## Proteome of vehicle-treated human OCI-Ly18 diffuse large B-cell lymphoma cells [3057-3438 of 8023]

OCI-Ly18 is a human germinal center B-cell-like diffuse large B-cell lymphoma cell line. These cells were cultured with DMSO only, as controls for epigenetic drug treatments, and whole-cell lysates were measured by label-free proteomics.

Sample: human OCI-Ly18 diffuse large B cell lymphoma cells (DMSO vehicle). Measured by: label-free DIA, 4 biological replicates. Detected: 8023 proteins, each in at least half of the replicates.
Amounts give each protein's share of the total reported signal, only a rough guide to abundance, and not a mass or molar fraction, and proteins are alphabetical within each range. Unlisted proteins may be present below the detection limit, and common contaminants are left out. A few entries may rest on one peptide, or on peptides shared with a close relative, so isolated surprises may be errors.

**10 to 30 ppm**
AAMP Angio-associated migratory cell protein [Q13685]
ABCB8 Mitochondrial potassium channel ATP-binding subunit [Q9NUT2]
ACSF2 Medium-chain acyl-CoA ligase ACSF2, mitochondrial [Q96CM8]
ACSL1 Long-chain-fatty-acid--CoA ligase 1 [P33121]
ACTR8 Actin-related protein 8 [Q9H981]
AGFG1 Arf-GAP domain and FG repeat-containing protein 1 [P52594]
ALDH2 Aldehyde dehydrogenase, mitochondrial [P05091]
ALG8 Dolichyl pyrophosphate Glc1Man9GlcNAc2 alpha-1,3-glucosyltransferase [Q9BVK2]
ALKBH1 Nucleic acid dioxygenase ALKBH1 [Q13686]
ANAPC2 Anaphase-promoting complex subunit 2 [Q9UJX6]
ANAPC5 Anaphase-promoting complex subunit 5 [Q9UJX4]
ANKRD40 Ankyrin repeat domain-containing protein 40 [Q6AI12]
APOL2 Apolipoprotein L2 [Q9BQE5]
ARFGAP1 ADP-ribosylation factor GTPase-activating protein 1 [Q8N6T3]
ARFGEF2 Brefeldin A-inhibited guanine nucleotide-exchange protein 2 [Q9Y6D5]
ARHGAP4 Rho GTPase-activating protein 4 [P98171]
ARID2 AT-rich interactive domain-containing protein 2 [Q68CP9]
ARID4A AT-rich interactive domain-containing protein 4A [P29374]
ARMC8 Armadillo repeat-containing protein 8 [Q8IUR7]
ARPP19 cAMP-regulated phosphoprotein 19 [P56211]
ARRB2 Beta-arrestin-2 [P32121]
ATAD1 Outer mitochondrial transmembrane helix translocase [Q8NBU5]
ATAD3B ATPase family AAA domain-containing protein 3B [Q5T9A4]
ATG5 Autophagy protein 5 [Q9H1Y0]
ATP6V0D1 V-type proton ATPase subunit d 1 [P61421]
BASP1 Brain acid soluble protein 1 [P80723]
BCL2L13 Bcl-2-like protein 13 [Q9BXK5]
BCL7C B-cell CLL/lymphoma 7 protein family member C [Q8WUZ0]
BDH2 Dehydrogenase/reductase SDR family member 6 [Q9BUT1]
BECN1 Beclin-1 [Q14457]
BET1 BET1 homolog [O15155]
BID BH3-interacting domain death agonist [P55957]
BLNK B-cell linker protein [Q8WV28]
BMP7 Bone morphogenetic protein 7 [P18075]
BOD1L1 Biorientation of chromosomes in cell division protein 1-like 1 [Q8NFC6]
BRD3 Bromodomain-containing protein 3 [Q15059]
BRIP1 Fanconi anemia group J protein [Q9BX63]
BTAF1 TATA-binding protein-associated factor 172 [O14981]
C11orf54 Ester hydrolase C11orf54 [Q9H0W9]
C2CD5 C2 domain-containing protein 5 [Q86YS7]
C9orf40 Uncharacterized protein C9orf40 [Q8IXQ3]
CAMK4 Calcium/calmodulin-dependent protein kinase type IV [Q16566]
CAPN7 Calpain-7 [Q9Y6W3]
CCDC51 Mitochondrial potassium channel [Q96ER9]
CCDC88C Protein Daple [Q9P219]
CD70 CD70 antigen [P32970]
CD79A B-cell antigen receptor complex-associated protein alpha chain [P11912]
CDC16 Cell division cycle protein 16 homolog [Q13042]
CDC45 Cell division control protein 45 homolog [O75419]
CDYL Chromodomain Y-like protein [Q9Y232]
CEP76 Centrosomal protein of 76 kDa [Q8TAP6]
CHEK2 Serine/threonine-protein kinase Chk2 [O96017]
CHID1 Chitinase domain-containing protein 1 [Q9BWS9]
CHLSN Protein cholesin [Q9BRJ6]
CHMP6 Charged multivesicular body protein 6 [Q96FZ7]
CHP1 Calcineurin B homologous protein 1 [Q99653]
CLCN7 H(+)/Cl(-) exchange transporter 7 [P51798]
CNOT11 CCR4-NOT transcription complex subunit 11 [Q9UKZ1]
COA3 Cytochrome c oxidase assembly factor 3 homolog, mitochondrial [Q9Y2R0]
COG5 Conserved oligomeric Golgi complex subunit 5 [Q9UP83]
COMMD3 COMM domain-containing protein 3 [Q9UBI1]
COMMD7 COMM domain-containing protein 7 [Q86VX2]
COMMD9 COMM domain-containing protein 9 [Q9P000]
CSRP1 Cysteine and glycine-rich protein 1 [P21291]
CTSZ Cathepsin Z [Q9UBR2]
CUL5 Cullin-5 [Q93034]
DBR1 Lariat debranching enzyme [Q9UK59]
DCAF1 DDB1- and CUL4-associated factor 1 [Q9Y4B6]
DCP1A mRNA-decapping enzyme 1A [Q9NPI6]
DCTD Deoxycytidylate deaminase [P32321]
DDX31 ATP-dependent DNA helicase DDX31 [Q9H8H2]
DDX41 Probable ATP-dependent RNA helicase DDX41 [Q9UJV9]
DES Desmin [P17661]
DGUOK Deoxyguanosine kinase, mitochondrial [Q16854]
DIS3L2 DIS3-like exonuclease 2 [Q8IYB7]
DNAJC13 DnaJ homolog subfamily C member 13 [O75165]
DNAJC5 DnaJ homolog subfamily C member 5 [Q9H3Z4]
DOCK5 Dedicator of cytokinesis protein 5 [Q9H7D0]
EEA1 Early endosome antigen 1 [Q15075]
EEFSEC Selenocysteine-specific elongation factor [P57772]
EHMT2 Histone-lysine N-methyltransferase EHMT2 [Q96KQ7]
EIPR1 EARP and GARP complex-interacting protein 1 [Q53HC9]
ELOA Elongin-A [Q14241]
ELOVL1 Very long chain fatty acid elongase 1 [Q9BW60]
ELP4 Elongator complex protein 4 [Q96EB1]
EMC1 ER membrane protein complex subunit 1 [Q8N766]
EMC4 ER membrane protein complex subunit 4 [Q5J8M3]
ENOPH1 Enolase-phosphatase E1 [Q9UHY7]
ENSA Alpha-endosulfine [O43768]
EPS15L1 Epidermal growth factor receptor substrate 15-like 1 [Q9UBC2]
ERG28 Ergosterol biosynthetic protein 28 homolog [Q9UKR5]
ERGIC3 Endoplasmic reticulum-Golgi intermediate compartment protein 3 [Q9Y282]
ETNK1 Ethanolamine kinase 1 [Q9HBU6]
ETV6 Transcription factor ETV6 [P41212]
EXOC5 Exocyst complex component 5 [O00471]
EXOSC1 Exosome complex component CSL4 [Q9Y3B2]
EXOSC2 Exosome complex component RRP4 [Q13868]
EXOSC3 Exosome complex component RRP40 [Q9NQT5]
EXOSC5 Exosome complex component RRP46 [Q9NQT4]
F11R Junctional adhesion molecule A [Q9Y624]
FADD FAS-associated death domain protein [Q13158]
FAHD1 Oxaloacetate tautomerase FAHD1, mitochondrial [Q6P587]
FAHD2A Oxaloacetate tautomerase FAHD2A, mitochondrial [Q96GK7]
FAM111B Serine protease FAM111B [Q6SJ93]
FAM210A Protein FAM210A [Q96ND0]
FAM32A Protein FAM32A [Q9Y421]
FAM91A1 Protein FAM91A1 [Q658Y4]
FAM98A Protein FAM98A [Q8NCA5]
FIBP Acidic fibroblast growth factor intracellular-binding protein [O43427]
FNTB Protein farnesyltransferase subunit beta [P49356]
GABPB1 GA-binding protein subunit beta-1 [Q06547]
GALNT1 Polypeptide N-acetylgalactosaminyltransferase 1 [Q10472]
GALNT7 N-acetylgalactosaminyltransferase 7 [Q86SF2]
GATB Glutamyl-tRNA(Gln) amidotransferase subunit B, mitochondrial [O75879]
GCDH Glutaryl-CoA dehydrogenase, mitochondrial [Q92947]
GGA1 ADP-ribosylation factor-binding protein GGA1 [Q9UJY5]
GHITM Growth hormone-inducible transmembrane protein [Q9H3K2]
GLYR1 Cytokine-like nuclear factor N-PAC [Q49A26]
GOPC Golgi-associated PDZ and coiled-coil motif-containing protein [Q9HD26]
GPAA1 GPI-anchor transamidase component GPAA1 [O43292]
GPATCH11 G patch domain-containing protein 11 [Q8N954]
GPATCH4 G patch domain-containing protein 4 [Q5T3I0]
GPN1 GPN-loop GTPase 1 [Q9HCN4]
GPR183 G-protein coupled receptor 183 [P32249]
GPX4 Phospholipid hydroperoxide glutathione peroxidase GPX4 [P36969]
GTF2E2 Transcription initiation factor IIE subunit beta [P29084]
GTPBP3 5-taurinomethyluridine-[tRNA] synthase subunit GTPB3, mitochondrial [Q969Y2]
GXYLT1 Glucoside xylosyltransferase 1 [Q4G148]
H2BC14 Histone H2B type 1-M [Q99879]
HAUS4 HAUS augmin-like complex subunit 4 [Q9H6D7]
HEBP2 Heme-binding protein 2 [Q9Y5Z4]
HERC4 Probable E3 ubiquitin-protein ligase HERC4 [Q5GLZ8]
HEXIM1 Protein HEXIM1 [O94992]
HINT3 Adenosine 5'-monophosphoramidase HINT3 [Q9NQE9]
HMG20A High mobility group protein 20A [Q9NP66]
HMMR Hyaluronan mediated motility receptor [O75330]
HTATIP2 Protein HTATIP2 [Q9BUP3]
HTT Huntingtin [P42858]
IDH3G Isocitrate dehydrogenase [NAD] subunit gamma, mitochondrial [P51553]
IFI35 Interferon-induced 35 kDa protein [P80217]
IFT27 Intraflagellar transport protein 27 homolog [Q9BW83]
IKBKB Inhibitor of nuclear factor kappa-B kinase subunit beta [O14920]
IL16 Pro-interleukin-16 [Q14005]
ILVBL 2-hydroxyacyl-CoA lyase 2 [A1L0T0]
IMP3 U3 small nucleolar ribonucleoprotein protein IMP3 [Q9NV31]
INTS11 Integrator complex subunit 11 [Q5TA45]
INTS4 Integrator complex subunit 4 [Q96HW7]
IRF2 Interferon regulatory factor 2 [P14316]
KCNAB2 Voltage-gated potassium channel subunit beta-2 [Q13303]
KIF22 Kinesin-like protein KIF22 [Q14807]
KLF16 Krueppel-like factor 16 [Q9BXK1]
KYAT3 Kynurenine--oxoglutarate transaminase 3 [Q6YP21]
LAGE3 EKC/KEOPS complex subunit LAGE3 [Q14657]
LAMTOR1 Ragulator complex protein LAMTOR1 [Q6IAA8]
LAMTOR3 Ragulator complex protein LAMTOR3 [Q9UHA4]
LGALS1 Galectin-1 [P09382]
LLPH Protein LLP homolog [Q9BRT6]
LMF2 Lipase maturation factor 2 [Q9BU23]
LSG1 Large subunit GTPase 1 homolog [Q9H089]
LSM14B Protein LSM14 homolog B [Q9BX40]
LUC7L Putative RNA-binding protein Luc7-like 1 [Q9NQ29]
MAP2 Microtubule-associated protein 2 [P11137]
MAP3K2 Mitogen-activated protein kinase kinase kinase 2 [Q9Y2U5]
MARK2 Serine/threonine-protein kinase MARK2 [Q7KZI7]
MCAT Malonyl-CoA-acyl carrier protein transacylase, mitochondrial [Q8IVS2]
MCU Calcium uniporter protein, mitochondrial [Q8NE86]
MED1 Mediator of RNA polymerase II transcription subunit 1 [Q15648]
MEF2B Myocyte-specific enhancer factor 2B [Q02080]
METTL16 RNA N(6)-adenosine-methyltransferase METTL16 [Q86W50]
MICOS10 MICOS complex subunit MIC10 [Q5TGZ0]
MICOS13 MICOS complex subunit MIC13 [Q5XKP0]
MIS12 Protein MIS12 homolog [Q9H081]
MMTAG2 Multiple myeloma tumor-associated protein 2 [Q9BU76]
MMUT Methylmalonyl-CoA mutase, mitochondrial [P22033]
MON1B Vacuolar fusion protein MON1 homolog B [Q7L1V2]
MORC2 ATPase MORC2 [Q9Y6X9]
MPC2 Mitochondrial pyruvate carrier 2 [O95563]
MPI Mannose-6-phosphate isomerase [P34949]
MRPL40 Large ribosomal subunit protein mL40 [Q9NQ50]
MRPL41 Large ribosomal subunit protein mL41 [Q8IXM3]
MRPL50 Large ribosomal subunit protein mL50 [Q8N5N7]
MRPL53 Large ribosomal subunit protein mL53 [Q96EL3]
MRPS17 Small ribosomal subunit protein uS17m [Q9Y2R5]
MTHFR Methylenetetrahydrofolate reductase (NADPH) [P42898]
MTIF2 Translation initiation factor IF-2, mitochondrial [P46199]
MTMR1 Phosphatidylinositol-3-phosphate phosphatase MTMR1 [Q13613]
MTX2 Metaxin-2 [O75431]
MYO1B Unconventional myosin-Ib [O43795]
MZT2B Mitotic-spindle organizing protein 2B [Q6NZ67]
NADK NAD kinase [O95544]
NADK2 NAD kinase 2, mitochondrial [Q4G0N4]
NCAPD3 Condensin-2 complex subunit D3 [P42695]
NDFIP2 NEDD4 family-interacting protein 2 [Q9NV92]
NDUFB9 NADH dehydrogenase [ubiquinone] 1 beta subcomplex subunit 9 [Q9Y6M9]
NECAP2 Adaptin ear-binding coat-associated protein 2 [Q9NVZ3]
NEK6 Serine/threonine-protein kinase Nek6 [Q9HC98]
NGLY1 Peptide-N(4)-(N-acetyl-beta-glucosaminyl)asparagine amidase [Q96IV0]
NIF3L1 NIF3-like protein 1 [Q9GZT8]
NOL8 Nucleolar protein 8 [Q76FK4]
NPC1 NPC intracellular cholesterol transporter 1 [O15118]
NRF1 Nuclear respiratory factor 1 [Q16656]
NSD2 Histone-lysine N-methyltransferase NSD2 [O96028]
NSG1 Neuronal vesicle trafficking-associated protein 1 [P42857]
NSMCE3 Non-structural maintenance of chromosomes element 3 homolog [Q96MG7]
NSUN4 5-cytosine rRNA methyltransferase NSUN4 [Q96CB9]
NUBP1 Cytosolic Fe-S cluster assembly factor NUBP1 [P53384]
NUDT2 Bis(5'-nucleosyl)-tetraphosphatase [asymmetrical] [P50583]
OPTN Optineurin [Q96CV9]
ORC2 Origin recognition complex subunit 2 [Q13416]
OS9 Protein OS-9 [Q13438]
OSBPL11 Oxysterol-binding protein-related protein 11 [Q9BXB4]
OSBPL9 Oxysterol-binding protein-related protein 9 [Q96SU4]
P4HA1 Prolyl 4-hydroxylase subunit alpha-1 [P13674]
P4HA2 Prolyl 4-hydroxylase subunit alpha-2 [O15460]
PACSIN1 Protein kinase C and casein kinase substrate in neurons protein 1 [Q9BY11]
PAK1IP1 p21-activated protein kinase-interacting protein 1 [Q9NWT1]
PAPOLG Poly(A) polymerase gamma [Q9BWT3]
PAXBP1 PAX3- and PAX7-binding protein 1 [Q9Y5B6]
PCYOX1L Prenylcysteine oxidase 1-like [Q8NBM8]
PCYT1A Choline-phosphate cytidylyltransferase A [P49585]
PDHX Pyruvate dehydrogenase protein X component, mitochondrial [O00330]
PDK3 [Pyruvate dehydrogenase (acetyl-transferring)] kinase isozyme 3, mitochondrial [Q15120]
PDLIM5 PDZ and LIM domain protein 5 [Q96HC4]
PGRMC2 Membrane-associated progesterone receptor component 2 [O15173]
PHF3 PHD finger protein 3 [Q92576]
PHKA2 Phosphorylase b kinase regulatory subunit alpha, liver isoform [P46019]
PHKB Phosphorylase b kinase regulatory subunit beta [Q93100]
PHPT1 14 kDa phosphohistidine phosphatase [Q9NRX4]
PI4K2A Phosphatidylinositol 4-kinase type 2-alpha [Q9BTU6]
PIGT GPI-anchor transamidase component PIGT [Q969N2]
PIH1D1 PIH1 domain-containing protein 1 [Q9NWS0]
PIK3R1 Phosphatidylinositol 3-kinase regulatory subunit alpha [P27986]
PIK3R4 Phosphoinositide 3-kinase regulatory subunit 4 [Q99570]
PIP4K2A Phosphatidylinositol 5-phosphate 4-kinase type-2 alpha [P48426]
PJA2 E3 ubiquitin-protein ligase Praja-2 [O43164]
PKN1 Serine/threonine-protein kinase N1 [Q16512]
PLCL2 Inactive phospholipase C-like protein 2 [Q9UPR0]
PLEKHG1 Pleckstrin homology domain-containing family G member 1 [Q9ULL1]
POLR1F DNA-directed RNA polymerase I subunit RPA43 [Q3B726]
POLR3B DNA-directed RNA polymerase III subunit RPC2 [Q9NW08]
POP4 Ribonuclease P protein subunit p29 [O95707]
PPCS Phosphopantothenate--cysteine ligase [Q9HAB8]
PPM1F Protein phosphatase 1F [P49593]
PPP1R21 Protein phosphatase 1 regulatory subunit 21 [Q6ZMI0]
PPWD1 Peptidylprolyl isomerase domain and WD repeat-containing protein 1 [Q96BP3]
PRDM15 PR domain zinc finger protein 15 [P57071]
PREB Guanine nucleotide-exchange factor SEC12 [Q9HCU5]
PREPL Prolyl endopeptidase-like [Q4J6C6]
PRKCD Protein kinase C delta type [Q05655]
PSAP Prosaposin [P07602]
PSMD5 26S proteasome non-ATPase regulatory subunit 5 [Q16401]
PSME4 Proteasome activator complex subunit 4 [Q14997]
PTPN9 Tyrosine-protein phosphatase non-receptor type 9 [P43378]
PTPRA Receptor-type tyrosine-protein phosphatase alpha [P18433]
PYGB Glycogen phosphorylase, brain form [P11216]
QSOX2 Sulfhydryl oxidase 2 [Q6ZRP7]
QTRT1 Queuine tRNA-ribosyltransferase catalytic subunit 1 [Q9BXR0]
RAB22A Ras-related protein Rab-22A [Q9UL26]
RAB5A Ras-related protein Rab-5A [P20339]
RAB8B Ras-related protein Rab-8B [Q92930]
RAB9A Ras-related protein Rab-9A [P51151]
RABGGTB Geranylgeranyl transferase type-2 subunit beta [P53611]
RAD18 E3 ubiquitin-protein ligase RAD18 [Q9NS91]
RAD23A UV excision repair protein RAD23 homolog A [P54725]
RALGAPB Ral GTPase-activating protein subunit beta [Q86X10]
RASA3 Ras GTPase-activating protein 3 [Q14644]
RASAL3 RAS protein activator like-3 [Q86YV0]
RASSF2 Ras association domain-containing protein 2 [P50749]
RBFOX2 RNA binding protein fox-1 homolog 2 [O43251]
RBIS Ribosomal biogenesis factor [Q8N0T1]
RBM34 RNA-binding protein 34 [P42696]
RBM5 RNA-binding protein 5 [P52756]
RBM7 RNA-binding protein 7 [Q9Y580]
RBPJ Recombining binding protein suppressor of hairless [Q06330]
RFX1 MHC class II regulatory factor RFX1 [P22670]
RICTOR Rapamycin-insensitive companion of mTOR [Q6R327]
RIOX1 Ribosomal oxygenase 1 [Q9H6W3]
RMI2 RecQ-mediated genome instability protein 2 [Q96E14]
RNF144B E3 ubiquitin-protein ligase RNF144B [Q7Z419]
ROMO1 Reactive oxygen species modulator 1 [P60602]
RPP25L Ribonuclease P protein subunit p25-like protein [Q8N5L8]
RPS6KB1 Ribosomal protein S6 kinase beta-1 [P23443]
RRP7A Ribosomal RNA-processing protein 7 homolog A [Q9Y3A4]
RSBN1L Lysine-specific demethylase RSBN1L [Q6PCB5]
RSF1 Remodeling and spacing factor 1 [Q96T23]
RUNX1 Runt-related transcription factor 1 [Q01196]
SDE2 Splicing regulator SDE2 [Q6IQ49]
SECISBP2 Selenocysteine insertion sequence-binding protein 2 [Q96T21]
SELENOO Protein adenylyltransferase SelO, mitochondrial [Q9BVL4]
SEPHS1 Selenide, water dikinase 1 [P49903]
SEPSECS O-phosphoseryl-tRNA(Sec) selenium transferase [Q9HD40]
SETD3 Actin-histidine N-methyltransferase [Q86TU7]
SFN 14-3-3 protein sigma [P31947]
SIRT5 NAD-dependent protein deacylase sirtuin-5, mitochondrial [Q9NXA8]
SLC19A1 Reduced folate transporter [P41440]
SLC25A20 Mitochondrial carnitine/acylcarnitine carrier protein [O43772]
SLC25A46 Mitochondrial outer membrane protein SLC25A46 [Q96AG3]
SLC26A6 Solute carrier family 26 member 6 [Q9BXS9]
SLC27A4 Long-chain fatty acid transport protein 4 [Q6P1M0]
SLC30A7 Zinc transporter 7 [Q8NEW0]
SLC39A8 Metal cation symporter ZIP8 [Q9C0K1]
SLC52A2 Solute carrier family 52, riboflavin transporter, member 2 [Q9HAB3]
SLC9A7 Sodium/hydrogen exchanger 7 [Q96T83]
SMARCAD1 SWI/SNF-related matrix-associated actin-dependent regulator of chromatin subfamily A containing DEAD/H box 1 [Q9H4L7]
SMC6 Structural maintenance of chromosomes protein 6 [Q96SB8]
SMN1 Survival motor neuron protein [Q16637]
SNX29P2 Putative protein SNX29P2 [Q8IUI4]
SNX4 Sorting nexin-4 [O95219]
SPC25 Kinetochore protein Spc25 [Q9HBM1]
SRGAP2 SLIT-ROBO Rho GTPase-activating protein 2 [O75044]
SSBP2 Single-stranded DNA-binding protein 2 [P81877]
STAU2 Double-stranded RNA-binding protein Staufen homolog 2 [Q9NUL3]
STX17 Syntaxin-17 [P56962]
SUDS3 Sin3 histone deacetylase corepressor complex component SDS3 [Q9H7L9]
SUMF2 Inactive C-alpha-formylglycine-generating enzyme 2 [Q8NBJ7]
SUZ12 Polycomb protein SUZ12 [Q15022]
SYF2 Pre-mRNA-splicing factor SYF2 [O95926]
SYNGR2 Synaptogyrin-2 [O43760]
SZRD1 SUZ RNA-binding domain-containing [Q7Z422]
TACC3 Transforming acidic coiled-coil-containing protein 3 [Q9Y6A5]
TAPT1 Transmembrane anterior posterior transformation protein 1 homolog [Q6NXT6]
TDP1 Tyrosyl-DNA phosphodiesterase 1 [Q9NUW8]
TDRD7 Tudor domain-containing protein 7 [Q8NHU6]
TEX264 Testis-expressed protein 264 [Q9Y6I9]
TEX30 Testis-expressed protein 30 [Q5JUR7]
TGFBR2 TGF-beta receptor type-2 [P37173]
TGFBRAP1 Transforming growth factor-beta receptor-associated protein 1 [Q8WUH2]
THAP12 52 kDa repressor of the inhibitor of the protein kinase [O43422]
THUMPD3 tRNA (guanine(6)-N(2))-methyltransferase THUMP3 [Q9BV44]
TIGAR Fructose-2,6-bisphosphatase TIGAR [Q9NQ88]
TIMELESS Protein timeless homolog [Q9UNS1]
TMEM106B Transmembrane protein 106B [Q9NUM4]
TMEM126A Transmembrane protein 126A [Q9H061]
TMEM161A Transmembrane protein 161A [Q9NX61]
TMEM230 Transmembrane protein 230 [Q96A57]
TMEM43 Transmembrane protein 43 [Q9BTV4]
TMEM59 Transmembrane protein 59 [Q9BXS4]
TOP3A DNA topoisomerase 3-alpha [Q13472]
TOR1A Torsin-1A [O14656]
TP53BP1 TP53-binding protein 1 [Q12888]
TRAF2 TNF receptor-associated factor 2 [Q12933]
TRANK1 TPR and ankyrin repeat-containing protein 1 [O15050]
TRAPPC12 Trafficking protein particle complex subunit 12 [Q8WVT3]
TRAPPC4 Trafficking protein particle complex subunit 4 [Q9Y296]
TRAPPC5 Trafficking protein particle complex subunit 5 [Q8IUR0]
TRAPPC8 Trafficking protein particle complex subunit 8 [Q9Y2L5]
TRIM72 Tripartite motif-containing protein 72 [Q6ZMU5]
TRMT1 tRNA (guanine(26)-N(2))-dimethyltransferase [Q9NXH9]
TRUB1 Pseudouridylate synthase TRUB1 [Q8WWH5]
TSG101 Tumor susceptibility gene 101 protein [Q99816]
TTC27 Tetratricopeptide repeat protein 27 [Q6P3X3]
TUBGCP3 Gamma-tubulin complex component 3 [Q96CW5]
TXNRD2 Thioredoxin reductase 2, mitochondrial [Q9NNW7]
TYK2 Non-receptor tyrosine-protein kinase TYK2 [P29597]
UBE2E2 Ubiquitin-conjugating enzyme E2 E2 [Q96LR5]
UBXN7 UBX domain-containing protein 7 [O94888]
UEVLD Ubiquitin-conjugating enzyme E2 variant 3 [Q8IX04]
URB1 Nucleolar pre-ribosomal-associated protein 1 [O60287]
USP13 Ubiquitin carboxyl-terminal hydrolase 13 [Q92995]
USP47 Ubiquitin carboxyl-terminal hydrolase 47 [Q96K76]
USP48 Ubiquitin carboxyl-terminal hydrolase 48 [Q86UV5]
UTP11 Probable U3 small nucleolar RNA-associated protein 11 [Q9Y3A2]
UVRAG UV radiation resistance-associated gene protein [Q9P2Y5]
VAC14 Protein VAC14 homolog [Q08AM6]
VAMP7 Vesicle-associated membrane protein 7 [P51809]
VPS11 Vacuolar protein sorting-associated protein 11 homolog [Q9H270]
VPS13A Intermembrane lipid transfer protein VPS13A [Q96RL7]
VPS28 Vacuolar protein sorting-associated protein 28 homolog [Q9UK41]
VPS33A Vacuolar protein sorting-associated protein 33A [Q96AX1]
VPS33B Vacuolar protein sorting-associated protein 33B [Q9H267]
VRK3 Serine/threonine-protein kinase VRK3 [Q8IV63]
VTI1B Vesicle transport through interaction with t-SNAREs homolog 1B [Q9UEU0]
WAC WW domain-containing adapter protein with coiled-coil [Q9BTA9]
WASHC2A WASH complex subunit 2A [Q641Q2]
WDR11 WD repeat-containing protein 11 [Q9BZH6]
WDR55 WD repeat-containing protein 55 [Q9H6Y2]
WDR70 WD repeat-containing protein 70 [Q9NW82]
WDR74 WD repeat-containing protein 74 [Q6RFH5]
WDR75 WD repeat-containing protein 75 [Q8IWA0]
WIZ Protein Wiz [O95785]
YME1L1 ATP-dependent zinc metalloprotease YME1L1 [Q96TA2]
ZMYM2 Zinc finger MYM-type protein 2 [Q9UBW7]